**Protein composition of blood plasma from healthy adult humans**

Blood plasma was collected from healthy adults who served as controls in a study of moyamoya disease. Moyamoya disease is a rare cerebrovascular disorder in which the large arteries at the base of the brain progressively narrow and a fragile network of collateral vessels forms. Small volumes of plasma were digested without depleting abundant proteins and analysed by data-independent acquisition mass spectrometry, so the measurable proteome is dominated by the most abundant circulating proteins.

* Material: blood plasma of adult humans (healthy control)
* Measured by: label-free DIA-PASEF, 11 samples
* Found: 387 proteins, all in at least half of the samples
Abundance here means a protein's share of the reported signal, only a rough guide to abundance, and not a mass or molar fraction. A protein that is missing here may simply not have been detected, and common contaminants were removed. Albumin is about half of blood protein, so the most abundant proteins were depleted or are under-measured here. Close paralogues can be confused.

rank	gene	description	amount (%)
1	ALB	Albumin	4.4
2	TF	Serotransferrin	2.9
3	IGHG3	Immunoglobulin heavy constant gamma 3	2.6
4	IGHG1	Immunoglobulin heavy constant gamma 1	2.6
5	APOA1	Apolipoprotein A-I	2.5
6	FGB	Fibrinogen beta chain	2.4
7	HP	Haptoglobin	2.4
8	SERPINA1	Alpha-1-antitrypsin	2.4
9	IGHA1	Immunoglobulin heavy constant alpha 1	2.2
10	FGA	Fibrinogen alpha chain	2.1
11	HPX	Hemopexin	2
12	A2M	Alpha-2-macroglobulin	1.9
13	FGG	Fibrinogen gamma chain	1.8
14	IGLC3	Immunoglobulin lambda constant 3	1.8
15	IGKV4-1	Immunoglobulin kappa variable 4-1	1.6
16	IGLC7	Immunoglobulin lambda constant 7	1.6
17	C3	Complement C3	1.5
18	IGKC	Immunoglobulin kappa constant	1.4
19	SERPINC1	Antithrombin-III	1.4
20	IGHG2	Immunoglobulin heavy constant gamma 2	1.3
21	IGHM	Immunoglobulin heavy constant mu	1.3
22	IGKV3D-11/IGKV3-11	Immunoglobulin kappa variable 3D-11	1.3
23	IGKV2D-29	Immunoglobulin kappa variable 2D-29	1.2
24	IGHV3-7	Immunoglobulin heavy variable 3-7	1.1
25	CP	Ceruloplasmin	1.1
26	AHSG	Alpha-2-HS-glycoprotein	1.1
27	SERPINA3	Alpha-1-antichymotrypsin	1
28	SERPING1	Plasma protease C1 inhibitor	1
29	APOH	Beta-2-glycoprotein 1	0.97
30	APOB	Apolipoprotein B-100	0.95
31	IGKV3-7	Probable non-functional immunoglobulin kappa variable 3-7	0.91
32	ORM2	Alpha-1-acid glycoprotein 2	0.9
33	TTR	Transthyretin	0.89
34	KNG1	Kininogen-1	0.87
35	C4B	Complement C4-B	0.85
36	ITIH2	Inter-alpha-trypsin inhibitor heavy chain H2	0.83
37	IGHG4	Immunoglobulin heavy constant gamma 4	0.77
38	PLG	Plasminogen	0.77
39	AMBP	Protein AMBP	0.75
40	A0AAG2SVT6	Ig-like domain-containing protein	0.75
41	A0A0J9YY99	Ig-like domain-containing protein	0.75
42	ORM1	Alpha-1-acid glycoprotein 1	0.75
43	SERPIND1	Heparin cofactor 2	0.69
44	GC	Vitamin D-binding protein	0.69
45	IGHV3OR16-12	Immunoglobulin heavy variable 3/OR16-12 (non-functional)	0.68
46	APOA4	Apolipoprotein A-IV	0.68
47	IGHA2	Immunoglobulin heavy constant alpha 2	0.66
48	F2	Prothrombin	0.63
49	APOA2	Apolipoprotein A-II	0.6
50	CFH	Complement factor H	0.59
51	CFB	Complement factor B	0.59
52	A1BG	Alpha-1B-glycoprotein	0.58
53	IGKV3-20	Immunoglobulin kappa variable 3-20	0.58
54	GSN	Gelsolin	0.57
55	IGLV2-11	Immunoglobulin lambda variable 2-11	0.57
56	IGLV3-1	Immunoglobulin lambda variable 3-1	0.5
57	VTN	Vitronectin	0.5
58	AFM	Afamin	0.49
59	ITIH4	Inter-alpha-trypsin inhibitor heavy chain H4	0.47
60	JCHAIN	Immunoglobulin J chain	0.47
61	IGLV1-51	Immunoglobulin lambda variable 1-51	0.46
62	IGLL5	Immunoglobulin lambda-like polypeptide 5	0.45
63	IGHV3-73	Immunoglobulin heavy variable 3-73	0.44
64	CLU	Clusterin	0.43
65	APOD	Apolipoprotein D	0.43
66	APOE	Apolipoprotein E	0.41
67	IGKV1-5	Immunoglobulin kappa variable 1-5	0.41
68	APCS	Serum amyloid P-component	0.41
69	AGT	Angiotensinogen	0.4
70	PON1	Serum paraoxonase/arylesterase 1	0.4
71	ITIH1	Inter-alpha-trypsin inhibitor heavy chain H1	0.39
72	CD5L	CD5 antigen-like	0.38
73	IGLV3-19	Immunoglobulin lambda variable 3-19	0.36
74	IGLV3-9	Immunoglobulin lambda variable 3-9	0.36
75	HRG	Histidine-rich glycoprotein	0.35
76	AZGP1	Zinc-alpha-2-glycoprotein	0.32
77	HPR	Haptoglobin-related protein	0.31
78	C4BPA	C4b-binding protein alpha chain	0.3
79	SERPINA6	Corticosteroid-binding globulin	0.3
80	IGHV3-33	Immunoglobulin heavy variable 3-33	0.29
81	C9	Complement component C9	0.27
82	IGKV2D-24/IGKV2-24	Probable non-functional immunoglobulin kappa variable 2D-24	0.27
83	IGKV3D-15	Immunoglobulin kappa variable 3D-15	0.27
84	SERPINF2	Alpha-2-antiplasmin	0.26
85	IGLV1-47	Immunoglobulin lambda variable 1-47	0.26
86	C1QB	Complement C1q subcomponent subunit B	0.25
87	APOC3	Apolipoprotein C-III	0.25
88	C1QC	Complement C1q subcomponent subunit C	0.25
89	IGHV3-35	Probable non-functional immunoglobulin heavy variable 3-35	0.24
90	IGHD	Immunoglobulin heavy constant delta	0.23
91	IGHV5-51	Immunoglobulin heavy variable 5-51	0.23
92	IGHV6-1	Immunoglobulin heavy variable 6-1	0.22
93	PGLYRP2	N-acetylmuramoyl-L-alanine amidase	0.21
94	C5	Complement C5	0.21
95	C7	Complement component C7	0.21
96	APOL1	Apolipoprotein L1	0.21
97	IGLV7-46	Immunoglobulin lambda variable 7-46	0.21
98	FN1	Fibronectin	0.2
99	C1R	Complement C1r subcomponent	0.2
100	F12	Coagulation factor XII	0.19
101	IGLV3-25	Immunoglobulin lambda variable 3-25	0.19
102	RBP4	Retinol-binding protein 4	0.19
103	CFI	Complement factor I	0.19
104	PROS1	Vitamin K-dependent protein S	0.17
105	APOM	Apolipoprotein M	0.17
106	CPN2	Carboxypeptidase N subunit 2	0.17
107	SAA4	Serum amyloid A-4 protein	0.17
108	C2	Complement C2	0.16
109	IGHV2-70D	Immunoglobulin heavy variable 2-70D	0.16
110	LUM	Lumican	0.16
111	PON3	Serum paraoxonase/lactonase 3	0.15
112	C1QA	Complement C1q subcomponent subunit A	0.15
113	IGKV1-17	Immunoglobulin kappa variable 1-17	0.14
114	KLKB1	Plasma kallikrein	0.14
115	IGLV8-61	Immunoglobulin lambda variable 8-61	0.14
116	IGLV3-21	Immunoglobulin lambda variable 3-21	0.14
117	C8B	Complement component C8 beta chain	0.14
118	IGKV1-39/IGKV1D-39	Immunoglobulin kappa variable 1-39	0.13
119	IGKV1-27	Immunoglobulin kappa variable 1-27	0.13
120	C8G	Complement component C8 gamma chain	0.13
121	CLEC3B	Tetranectin	0.13
122	SERPINF1	Pigment epithelium-derived factor	0.13
123	C1S	Complement C1s subcomponent	0.13
124	IGLV3-16	Immunoglobulin lambda variable 3-16	0.13
125	IGFALS	Insulin-like growth factor-binding protein complex acid labile subunit	0.13
126	IGHV3-74	Immunoglobulin heavy variable 3-74	0.12
127	FETUB	Fetuin-B	0.12
128	ITIH3	Inter-alpha-trypsin inhibitor heavy chain H3	0.12
129	ACTBL2	Beta-actin-like protein 2	0.12
130	LTF	Lactotransferrin	0.12
131	IGHV1-2	Immunoglobulin heavy variable 1-2	0.11
132	IGHV3-64D	Immunoglobulin heavy variable 3-64D	0.11
133	ACTB	Actin, cytoplasmic 1	0.11
134	LRG1	Leucine-rich alpha-2-glycoprotein	0.11
135	F9	Coagulation factor IX	0.11
136	FBLN1	Fibulin-1	0.1
137	SERPINA4	Kallistatin	0.097
138	A0A0G2JRQ6	Ig-like domain-containing protein	0.097
139	C6	Complement component C6	0.096
140	APOC1	Apolipoprotein C-I	0.095
141	IGHV3-13	Immunoglobulin heavy variable 3-13	0.093
142	IGKV1-8	Immunoglobulin kappa variable 1-8	0.092
143	A0AAG2SXZ4	Ig-like domain-containing protein	0.087
144	CPB2	Carboxypeptidase B2	0.085
145	C8A	Complement component C8 alpha chain	0.083
146	SELL	L-selectin	0.08
147	PPBP	Platelet basic protein	0.076
148	IGHV3-72	Immunoglobulin heavy variable 3-72	0.074
149	C4BPB	C4b-binding protein beta chain	0.074
150	IGLV9-49	Immunoglobulin lambda variable 9-49	0.073
151	IGLV4-69	Immunoglobulin lambda variable 4-69	0.071
152	CFHR1	Complement factor H-related protein 1	0.07
153	IGHV4-34	Immunoglobulin heavy variable 4-34	0.068
154	F13B	Coagulation factor XIII B chain	0.067
155	GPX3	Glutathione peroxidase 3	0.067
156	IGHV1-3	Immunoglobulin heavy variable 1-3	0.062
157	ADIPOQ	Adiponectin	0.062
158	IGHV2-5	Immunoglobulin heavy variable 2-5	0.058
159	IGHV2-26	Immunoglobulin heavy variable 2-26	0.057
160	FCN3	Ficolin-3	0.056
161	GPLD1	Phosphatidylinositol-glycan-specific phospholipase D	0.054
162	IGHV3-49	Immunoglobulin heavy variable 3-49	0.053
163	CFP	Properdin	0.052
164	CD14	Monocyte differentiation antigen CD14	0.052
165	IGHV3-15	Immunoglobulin heavy variable 3-15	0.05
166	IGKV6-21	Immunoglobulin kappa variable 6-21	0.049
167	SELENOP	Selenoprotein P	0.049
168	F10	Coagulation factor X	0.049
169	SERPINA5	Plasma serine protease inhibitor	0.048
170	HABP2	Factor VII-activating protease	0.048
171	IGKV1D-13/IGKV1-13	Immunoglobulin kappa variable 1D-13	0.048
172	CFHR2	Complement factor H-related protein 2	0.047
173	APOC2	Apolipoprotein C-II	0.046
174	MAN1A1	Mannosyl-oligosaccharide 1,2-alpha-mannosidase IA	0.045
175	CFHR5	Complement factor H-related protein 5	0.045
176	IGHV5-10-1	Immunoglobulin heavy variable 5-10-1	0.044
177	LYZ	Lysozyme C	0.043
178	CFD	Complement factor D	0.042
179	CNDP1	Beta-Ala-His dipeptidase	0.042
180	IGLV2-18	Immunoglobulin lambda variable 2-18	0.041
181	F5	Coagulation factor V	0.041
182	IGKV1-16	Immunoglobulin kappa variable 1-16	0.041
183	PLTP	Phospholipid transfer protein	0.041
184	SERPINA7	Thyroxine-binding globulin	0.039
185	CA1	Carbonic anhydrase 1	0.037
186	F13A1	Coagulation factor XIII A chain	0.035
187	LPA	Apolipoprotein(a)	0.035
188	ECM1	Extracellular matrix protein 1	0.034
189	MASP2	Mannan-binding lectin serine protease 2	0.034
190	PRDX2	Peroxiredoxin-2	0.032
191	CDH5	Cadherin-5	0.031
192	IGLL1	Immunoglobulin lambda-like polypeptide 1	0.031
193	IGHV4-28	Immunoglobulin heavy variable 4-28	0.031
194	C1RL	Complement C1r subcomponent-like protein	0.03
195	IGLV3-27	Immunoglobulin lambda variable 3-27	0.03
196	HGFAC	Hepatocyte growth factor activator serine protease	0.03
197	ATRN	Attractin	0.03
198	PZP	Pregnancy zone protein	0.029
199	CPN1	Carboxypeptidase N catalytic chain	0.029
200	IGFBP3	Insulin-like growth factor-binding protein 3	0.027
201	MST1	Hepatocyte growth factor-like protein	0.027
202	LCAT	Phosphatidylcholine-sterol acyltransferase	0.026
203	CFHR4	Complement factor H-related protein 4	0.026
204	A0AAG2TVE0	Ig-like domain-containing protein	0.025
205	APOC4	Apolipoprotein C-IV	0.025
206	LGALS3BP	Galectin-3-binding protein	0.023
207	DEFA1/DEFA3	Neutrophil defensin 1	0.022
208	MASP1	Mannan-binding lectin serine protease 1	0.021
209	FCGBP	IgGFc-binding protein	0.021
210	IGHV1-69	Immunoglobulin heavy variable 1-69	0.021
211	C4A	Complement C4-A	0.021
212	IL1RAP	Interleukin-1 receptor accessory protein	0.02
213	PROC	Vitamin K-dependent protein C	0.02
214	B2M	Beta-2-microglobulin	0.019
215	IGHV3-64	Immunoglobulin heavy variable 3-64	0.019
216	IGF2	Insulin-like growth factor 2	0.018
217	IGHV3-38	Probable non-functional immunoglobulin heavy variable 3-38	0.018
218	CRISP3	Cysteine-rich secretory protein 3	0.018
219	IGKV1D-16	Immunoglobulin kappa variable 1D-16	0.018
220	CFHR3	Complement factor H-related protein 3	0.018
221	IGHV1-18	Immunoglobulin heavy variable 1-18	0.018
222	F11	Coagulation factor XI	0.017
223	IGHV3OR15-7	Immunoglobulin heavy variable 3/OR15-7 (pseudogene)	0.017
224	BCHE	Cholinesterase	0.017
225	SPP2	Secreted phosphoprotein 24	0.017
226	LDHB	L-lactate dehydrogenase B chain	0.016
227	BTD	Biotinidase	0.016
228	PTGDS	Prostaglandin-H2 D-isomerase	0.016
229	IGHV3-38-3	Probable non-functional immunoglobulin heavy variable 3-38-3	0.015
230	PI16	Peptidase inhibitor 16	0.015
231	PF4	Platelet factor 4	0.015
232	SERPINA10	Protein Z-dependent protease inhibitor	0.015
233	PROZ	Vitamin K-dependent protein Z	0.015
234	TGFBI	Transforming growth factor-beta-induced protein ig-h3	0.015
235	CST3	Cystatin-C	0.014
236	ITGA2B	Integrin alpha-IIb	0.014
237	LBP	Lipopolysaccharide-binding protein	0.014
238	IGHV1-46	Immunoglobulin heavy variable 1-46	0.014
239	MBL2	Mannose-binding protein C	0.014
240	QSOX1	Sulfhydryl oxidase 1	0.013
241	EFEMP1	EGF-containing fibulin-like extracellular matrix protein 1	0.013
242	IGKV2-40/IGKV2D-40	Immunoglobulin kappa variable 2-40	0.013
243	THBS1	Thrombospondin-1	0.013
244	FLNA	Filamin-A	0.013
245	GAPDH	Glyceraldehyde-3-phosphate dehydrogenase	0.013
246	IGHV4-4	Immunoglobulin heavy variable 4-4	0.012
247	CRTAC1	Cartilage acidic protein 1	0.012
248	CD44	CD44 antigen	0.012
249	TLN1	Talin-1	0.012
250	FCGR3A	Low affinity immunoglobulin gamma Fc region receptor III-A	0.011
251	CETP	Cholesteryl ester transfer protein	0.011
252	IGLV5-45	Immunoglobulin lambda variable 5-45	0.011
253	PRG4	Proteoglycan 4	0.01
254	LYVE1	Lymphatic vessel endothelial hyaluronic acid receptor 1	0.01
255	VWF	von Willebrand factor	0.0099
256	TNXB	Tenascin-X	0.0099
257	CFL1	Cofilin-1	0.0096
258	PCYOX1	Prenylcysteine oxidase 1	0.0096
259	PFN1	Profilin-1	0.0095
260	FCN2	Ficolin-2	0.0093
261	ABCB9	ABC-type oligopeptide transporter ABCB9	0.0093
262	IGHV1-24	Immunoglobulin heavy variable 1-24	0.0091
263	PIGR	Polymeric immunoglobulin receptor	0.0091
264	ANG	Angiogenin	0.0089
265	YWHAZ	14-3-3 protein zeta/delta	0.0089
266	GP1BA	Platelet glycoprotein Ib alpha chain	0.0086
267	IGHV3-43	Immunoglobulin heavy variable 3-43	0.0086
268	SAA2	Serum amyloid A-2 protein	0.0083
269	ANPEP	Aminopeptidase N	0.0081
270	DBH	Dopamine beta-hydroxylase	0.0078
271	PCOLCE	Procollagen C-endopeptidase enhancer 1	0.0075
272	LCP1	Plastin-2	0.0075
273	SHBG	Sex hormone-binding globulin	0.0075
274	FBLN5	Fibulin-5	0.0075
275	IGLV4-60	Immunoglobulin lambda variable 4-60	0.0074
276	COLEC10	Collectin-10	0.0074
277	APMAP	Adipocyte plasma membrane-associated protein	0.0073
278	MYH9	Myosin-9	0.0073
279	ITGB3	Integrin beta-3	0.0073
280	TAGLN2	Transgelin-2	0.0072
281	TFRC	Transferrin receptor protein 1	0.0071
282	HSPA5	Endoplasmic reticulum chaperone BiP	0.007
283	TUBB1	Tubulin beta-1 chain	0.007
284	COMP	Cartilage oligomeric matrix protein	0.007
285	CA2	Carbonic anhydrase 2	0.0069
286	MYL6	Myosin light polypeptide 6	0.0068
287	VCL	Vinculin	0.0068
288	CAMP	Cathelicidin antimicrobial peptide	0.0067
289	IGFBP2	Insulin-like growth factor-binding protein 2	0.0066
290	DPP4	Dipeptidyl peptidase 4	0.0064
291	ENPP2	Autotaxin	0.0063
292	CLIC1	Chloride intracellular channel protein 1	0.0062
293	CDH13	Cadherin-13	0.0061
294	MCAM	Cell surface glycoprotein MUC18	0.0059
295	CRP	C-reactive protein	0.0058
296	PROCR	Endothelial protein C receptor	0.0057
297	IGHV1-45	Immunoglobulin heavy variable 1-45	0.0057
298	ADAMTS13	A disintegrin and metalloproteinase with thrombospondin motifs 13	0.0057
299	GP1BB	Platelet glycoprotein Ib beta chain	0.0057
300	PEPD	Xaa-Pro dipeptidase	0.0056
301	SOD3	Extracellular superoxide dismutase [Cu-Zn]	0.0056
302	CAT	Catalase	0.0056
303	TUBA4A	Tubulin alpha-4A chain	0.0055
304	GGH	Gamma-glutamyl hydrolase	0.0055
305	VASN	Vasorin	0.0054
306	MINPP1	Multiple inositol polyphosphate phosphatase 1	0.0054
307	COLEC11	Collectin-11	0.0054
308	COL6A3	Collagen alpha-3(VI) chain	0.0053
309	PRDX6	Peroxiredoxin-6	0.0053
310	FERMT3	Fermitin family homolog 3	0.0052
311	INHBC	Inhibin beta C chain	0.0052
312	RAP1B	Ras-related protein Rap-1b	0.0051
313	RAB35	Ras-related protein Rab-35	0.005
314	VCAM1	Vascular cell adhesion protein 1	0.005
315	SLC4A1	Band 3 anion transport protein	0.005
316	HBG2	Hemoglobin subunit gamma-2	0.005
317	CHL1	Neural cell adhesion molecule L1-like protein	0.0049
318	ACTN1	Alpha-actinin-1	0.0047
319	HSP90B1	Endoplasmin	0.0047
320	SERPINA11	Serpin A11	0.0047
321	CTBS	Di-N-acetylchitobiase	0.0047
322	IGFBP5	Insulin-like growth factor-binding protein 5	0.0046
323	GNPTG	N-acetylglucosamine-1-phosphotransferase subunit gamma	0.0046
324	MMRN2	Multimerin-2	0.0045
325	FGL1	Fibrinogen-like protein 1	0.0045
326	PLXDC2	Plexin domain-containing protein 2	0.0044
327	SH3BGRL3	SH3 domain-binding glutamic acid-rich-like protein 3	0.0043
328	HSPG2	Basement membrane-specific heparan sulfate proteoglycan core protein	0.0042
329	PKM	Pyruvate kinase PKM	0.0041
330	TUBB	Tubulin beta chain	0.004
331	ALDOA	Fructose-bisphosphate aldolase A	0.0039
332	PRG2	Bone marrow proteoglycan	0.0038
333	COL18A1	Collagen alpha-1(XVIII) chain	0.0038
334	BST1	ADP-ribosyl cyclase/cyclic ADP-ribose hydrolase 2	0.0036
335	PLA2G7	Platelet-activating factor acetylhydrolase	0.0036
336	S100A9	Protein S100-A9	0.0035
337	MYL9	Myosin regulatory light polypeptide 9	0.0034
338	PLEK	Pleckstrin	0.0034
339	ITGB1	Integrin beta-1	0.0033
340	MMP2	72 kDa type IV collagenase	0.0033
341	IGFBP6	Insulin-like growth factor-binding protein 6	0.0033
342	F7	Coagulation factor VII	0.0032
343	DSG2	Desmoglein-2	0.0032
344	IGLV5-37	Immunoglobulin lambda variable 5-37	0.0032
345	CD93	Complement component C1q receptor	0.0031
346	TUBA1B/TUBA1A/TUBA1C	Tubulin alpha-1B chain	0.003
347	MSN	Moesin	0.003
348	ISLR	Immunoglobulin superfamily containing leucine-rich repeat protein	0.003
349	TIMP1	Metalloproteinase inhibitor 1	0.0029
350	OLFM1	Noelin	0.0029
351	ICAM1	Intercellular adhesion molecule 1	0.0028
352	TPM4	Tropomyosin alpha-4 chain	0.0028
353	PDIA3	Protein disulfide-isomerase A3	0.0027
354	S100A8	Protein S100-A8	0.0026
355	CAVIN2	Caveolae-associated protein 2	0.0026
356	RNASE4	Ribonuclease 4	0.0025
357	IGFBP4	Insulin-like growth factor-binding protein 4	0.0025
358	SPTA1	Spectrin alpha chain, erythrocytic 1	0.0024
359	PCSK9	Proprotein convertase subtilisin/kexin type 9	0.0024
360	PTPRG	Receptor-type tyrosine-protein phosphatase gamma	0.0024
361	RARRES2	Retinoic acid receptor responder protein 2	0.0024
362	LDHA	L-lactate dehydrogenase A chain	0.0023
363	BLVRB	Flavin reductase (NADPH)	0.0022
364	STOM	Stomatin	0.0022
365	P4HB	Protein disulfide-isomerase	0.0021
366	ALDOB	Fructose-bisphosphate aldolase B	0.0021
367	CAP1	Adenylyl cyclase-associated protein 1	0.002
368	CSF1R	Macrophage colony-stimulating factor 1 receptor	0.0019
369	ADA2	Adenosine deaminase 2	0.0019
370	FUCA2	Plasma alpha-L-fucosidase	0.0019
371	AOC3	Amine oxidase [copper-containing] 3	0.0019
372	ABI3BP	Target of Nesh-SH3	0.0018
373	PARVB	Beta-parvin	0.0017
374	CD163	Scavenger receptor cysteine-rich type 1 protein M130	0.0017
375	AMY2A	Pancreatic alpha-amylase	0.0017
376	NRP1	Neuropilin-1	0.0017
377	H6PD	GDH/6PGL endoplasmic bifunctional protein	0.0016
378	CD109	CD109 antigen	0.0015
379	SPARCL1	SPARC-like protein 1	0.0015
380	PAM	Peptidyl-glycine alpha-amidating monooxygenase	0.0011
381	LRP1	Prolow-density lipoprotein receptor-related protein 1	0.001
382	ARPC4	Actin-related protein 2/3 complex subunit 4	0.00098
383	SLC3A2	Amino acid transporter heavy chain SLC3A2	0.00097
384	LIMS1	LIM and senescent cell antigen-like-containing domain protein 1	0.00092
385	OIT3	Oncoprotein-induced transcript 3 protein	0.00078
386	ZYX	Zyxin	0.00067
387	MAN2A1	Alpha-mannosidase 2	0.00059

Albumin, transferrin, immunoglobulin chains, apolipoprotein A-I, fibrinogen chains, haptoglobin and alpha-1-antitrypsin rank highest, the classic profile of undepleted plasma. Cell-derived proteins such as RAP1B and S100A9 are found only at very low levels. Values are each protein's share of the total measured intensity, not absolute amounts.